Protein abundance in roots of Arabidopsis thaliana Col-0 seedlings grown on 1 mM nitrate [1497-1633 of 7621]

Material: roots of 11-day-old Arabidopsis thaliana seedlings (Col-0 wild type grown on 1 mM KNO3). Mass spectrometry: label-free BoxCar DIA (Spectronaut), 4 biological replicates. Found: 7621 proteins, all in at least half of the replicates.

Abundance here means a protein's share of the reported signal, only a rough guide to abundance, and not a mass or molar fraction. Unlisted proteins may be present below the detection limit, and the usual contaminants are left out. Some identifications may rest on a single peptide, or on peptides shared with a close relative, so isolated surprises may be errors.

1497. ARP2 – Large ribosomal subunit protein uL3y — 0.013%
1498. At2g38770 – P-loop containing nucleoside triphosphate hydrolases superfamily protein — 0.013%
1499. RPL13AB – Large ribosomal subunit protein uL13y — 0.013%
1500. COX6B-3 – Cytochrome c oxidase subunit 6b-3 — 0.013%
1501. ALDH10A8 – Aminoaldehyde dehydrogenase ALDH10A8, chloroplastic — 0.013%
1502. CSLA2 – Glucomannan 4-beta-mannosyltransferase 2 — 0.013%
1503. DRG1 – Developmentally-regulated G-protein 1 — 0.013%
1504. At3g57050 – Cystathionine beta-lyase, chloroplastic — 0.013%
1505. CSN4 – COP9 signalosome complex subunit 4 — 0.013%
1506. HEXO3 – Beta-hexosaminidase 3 — 0.013%
1507. CYP86A1 – Cytochrome P450 86A1 — 0.013%
1508. PAO5 – Probable polyamine oxidase 5 — 0.013%
1509. WSD7 – Wax ester synthase/diacylglycerol acyltransferase 7 — 0.013%
1510. OSM34 – Osmotin-like protein OSM34 — 0.013%
1511. ACA10 – Calcium-transporting ATPase 10, plasma membrane-type — 0.013%
1512. MTN1 – 5'-methylthioadenosine nucleosidase — 0.013%
1513. RPL13AA – Large ribosomal subunit protein uL13z — 0.013%
1514. At1g75680 – Endoglucanase 10 — 0.013%
1515. MPK8 – Mitogen-activated protein kinase 8 — 0.013%
1516. At2g36885 – translation initiation factor — 0.013%
1517. At5g61970 – signal recognition particle-related / SRP-like protein — 0.013%
1518. RS41 – Serine/arginine-rich splicing factor RS41 — 0.013%
1519. BOB1 – Protein BOBBER 1 — 0.013%
1520. PDR2 – Probable manganese-transporting ATPase PDR2 — 0.013%
1521. RIBA1 – Bifunctional riboflavin biosynthesis protein RIBA 1, chloroplastic — 0.013%
1522. AP4M – AP-4 complex subunit mu — 0.013%
1523. At2g33410 – RNA-binding (RRM/RBD/RNP motifs) family protein — 0.013%
1524. CAD5 – Cinnamyl alcohol dehydrogenase 5 — 0.013%
1525. CRWN1 – Protein CROWDED NUCLEI 1 — 0.013%
1526. PBA1 – Proteasome subunit beta type-6 — 0.012%
1527. At5g42250 – Alcohol dehydrogenase-like 7 — 0.012%
1528. HSP70-16 – Heat shock 70 kDa protein 16 — 0.012%
1529. MUR1 – GDP-mannose 4,6 dehydratase 2 — 0.012%
1530. AGO4 – Protein argonaute 4 — 0.012%
1531. P23-1 – Co-chaperone protein p23-1 — 0.012%
1532. ARF7 – Auxin response factor 7 — 0.012%
1533. AT3G07720 – Galactose oxidase/kelch repeat superfamily protein — 0.012%
1534. ENODL17 – Early nodulin-like protein 17 — 0.012%
1535. NRP1 – Nodulin-related protein 1 — 0.012%
1536. GYRBM – DNA gyrase subunit B, mitochondrial — 0.012%
1537. GPX6 – Probable phospholipid hydroperoxide glutathione peroxidase 6, mitochondrial — 0.012%
1538. PDC2 – Pyruvate decarboxylase 2 — 0.012%
1539. ADK2 – Adenosine kinase 2 — 0.012%
1540. APT1 – Adenine phosphoribosyltransferase 1, chloroplastic — 0.012%
1541. AT1G09850 – xylem bark cysteine peptidase 3 — 0.012%
1542. CBSX3 – CBS domain-containing protein CBSX3, mitochondrial — 0.012%
1543. At5g44720 – Molybdenum cofactor sulfurase family protein — 0.012%
1544. AATP1 – ADP,ATP carrier protein 1, chloroplastic — 0.012%
1545. At5g20400 – 2-oxoglutarate (2OG) and Fe(II)-dependent oxygenase superfamily protein — 0.012%
1546. RGGC – RGG repeats nuclear RNA binding protein C — 0.012%
1547. RPT4B – 26S proteasome regulatory subunit S10B homolog B — 0.012%
1548. At5g24840 – tRNA (guanine-N(7)-)-methyltransferase — 0.012%
1549. At1g11090 – alpha/beta-Hydrolases superfamily protein — 0.012%
1550. AIG2C – Protein AIG2 C — 0.012%
1551. MES3 – Methylesterase 3 — 0.012%
1552. HLB1 – Protein HLB1 — 0.012%
1553. RBL3 – RHOMBOID-like protein 3 — 0.012%
1554. At5g07910 – Leucine-rich repeat (LRR) family protein — 0.012%
1555. AT4G22010 – SKU5 similar 4 — 0.012%
1556. RANGAP1 – RAN GTPase-activating protein 1 — 0.012%
1557. OTC – Ornithine transcarbamylase, chloroplastic — 0.012%
1558. At1g07750 – RmlC-like cupins superfamily protein — 0.012%
1559. TFIIS – Transcription elongation factor TFIIS — 0.012%
1560. ABCF4 – ABC transporter F family member 4 — 0.012%
1561. At1g07990 – SIT4 phosphatase-associated family protein — 0.012%
1562. FAP1 – Fatty-acid-binding protein 1 — 0.012%
1563. At1g11905 – B-cell receptor-associated protein 31-like protein — 0.012%
1564. CYSD2 – Bifunctional L-3-cyanoalanine synthase/cysteine synthase D2 — 0.012%
1565. At5g20660 – Zn-dependent exopeptidases superfamily protein — 0.012%
1566. TMN11 – Transmembrane 9 superfamily member 11 — 0.012%
1567. At4g17280 – Cytochrome b561 and DOMON domain-containing protein At4g17280 — 0.012%
1568. PAP9 – Probable plastid-lipid-associated protein 9, chloroplastic — 0.012%
1569. ACA1 – Calcium-transporting ATPase 1 — 0.012%
1570. LAP2 – Leucine aminopeptidase 2, chloroplastic — 0.012%
1571. At1g56630 – alpha/beta-Hydrolases superfamily protein — 0.012%
1572. RTNLB1 – Reticulon-like protein B1 — 0.012%
1573. UP3 – Stress-response A/B barrel domain-containing protein UP3 — 0.012%
1574. PRF2 – Profilin-2 — 0.012%
1575. NFD5 – Small ribosomal subunit protein mS77 (rPPR2) — 0.012%
1576. AT3G23640 – heteroglycan glucosidase 1 — 0.012%
1577. ERD10 – Dehydrin ERD10 — 0.012%
1578. MON1 – Vacuolar fusion protein MON1 homolog — 0.012%
1579. At2g12400 – plasma membrane fusion protein — 0.012%
1580. GRF3 – 14-3-3-like protein GF14 psi — 0.012%
1581. At1g78850 – EP1-like glycoprotein 3 — 0.012%
1582. At1g50380 – Prolyl oligopeptidase family protein — 0.012%
1583. At2g39630 – Nucleotide-diphospho-sugar transferases superfamily protein — 0.012%
1584. RTNLB4 – Reticulon-like protein B4 — 0.012%
1585. At3g25820 – terpene synthase-like sequence-1%2C8-cineole — 0.012%
1586. RPI3 – Probable ribose-5-phosphate isomerase 3, chloroplastic — 0.012%
1587. ACBP4 – Acyl-CoA-binding domain-containing protein 4 — 0.012%
1588. PUR5 – Phosphoribosylformylglycinamidine cyclo-ligase, chloroplastic — 0.012%
1589. SRK2G – Serine/threonine-protein kinase SRK2G — 0.012%
1590. RGTA1 – Geranylgeranyl transferase type-2 subunit alpha 1 — 0.012%
1591. FOX1 – Berberine bridge enzyme-like 3 — 0.012%
1592. CESA3 – Cellulose synthase A catalytic subunit 3 [UDP-forming] — 0.012%
1593. At2g16460 – coiled-coil 90B-like protein (DUF1640) — 0.012%
1594. HUB2 – E3 ubiquitin-protein ligase BRE1-like 2 — 0.012%
1595. PME32 – Probable pectinesterase/pectinesterase inhibitor 32 — 0.012%
1596. At2g04940 – scramblase-like protein — 0.012%
1597. CSN5B – COP9 signalosome complex subunit 5b — 0.012%
1598. At1g65020 – plasma protein — 0.012%
1599. LECRK19 – L-type lectin-domain containing receptor kinase I.9 — 0.012%
1600. At1g71070 – Core-2/I-branching beta-1%2C6-N-acetylglucosaminyltransferase family protein — 0.012%
1601. GLDP2 – Glycine dehydrogenase (decarboxylating) 2, mitochondrial — 0.012%
1602. ASP2 – Aspartate aminotransferase, cytoplasmic isozyme 1 — 0.012%
1603. NHL1 – NDR1/HIN1-like protein 1 — 0.012%
1604. TKPR1 – Tetraketide alpha-pyrone reductase 1 — 0.012%
1605. At1g19450 – Sugar transporter ERD6-like 4 — 0.012%
1606. At5g43830 – aluminum induced protein with YGL and LRDR motifs — 0.012%
1607. At1g23440 – Peptidase C15%2C pyroglutamyl peptidase I-like protein — 0.012%
1608. SEC5B – Exocyst complex component SEC5B — 0.012%
1609. ChiC – Class V chitinase — 0.012%
1610. UGP2 – UTP--glucose-1-phosphate uridylyltransferase 2 — 0.012%
1611. EIF(ISO)4E – Eukaryotic translation initiation factor isoform 4E — 0.012%
1612. GLR3.1 – Glutamate receptor 3.1 — 0.012%
1613. At5g58480 – Glucan endo-1,3-beta-glucosidase 9 — 0.012%
1614. At3g02420 – dihydroflavonol 4-reductase/flavanone protein — 0.012%
1615. At3g02710 – ARM repeat superfamily protein — 0.011%
1616. At3g11400 – eukaryotic translation initiation factor 3G1 — 0.011%
1617. FLA2 – Fasciclin-like arabinogalactan protein 2 — 0.011%
1618. UBA2 – Ubiquitin-activating enzyme E1 2 — 0.011%
1619. RPL30B – Large ribosomal subunit protein eL30y — 0.011%
1620. UGT91A1 – UDP-glycosyltransferase 91A1 — 0.011%
1621. ADF2 – Actin-depolymerizing factor 2 — 0.011%
1622. GNL2 – ARF guanine-nucleotide exchange factor GNL2 — 0.011%
1623. MVD1 – Diphosphomevalonate decarboxylase MVD1, peroxisomal — 0.011%
1624. MSRB7 – Peptide methionine sulfoxide reductase B7 — 0.011%
1625. At4g27585 – SPFH/Band 7/PHB domain-containing membrane-associated protein family — 0.011%
1626. SPMS – Spermine synthase — 0.011%
1627. UGT75D1 – UDP-glycosyltransferase 75D1 — 0.011%
1628. AT5G36210 – alpha/beta-Hydrolases superfamily protein — 0.011%
1629. UBC8 – Ubiquitin-conjugating enzyme E2 8 — 0.011%
1630. AT3G50590 – Transducin/WD40 repeat-like superfamily protein — 0.011%
1631. At1g21000 – PLATZ transcription factor family protein — 0.011%
1632. CIP1 – COP1-interactive protein 1 — 0.011%
1633. At1g02335 – Germin-like protein subfamily 2 member 2 — 0.011%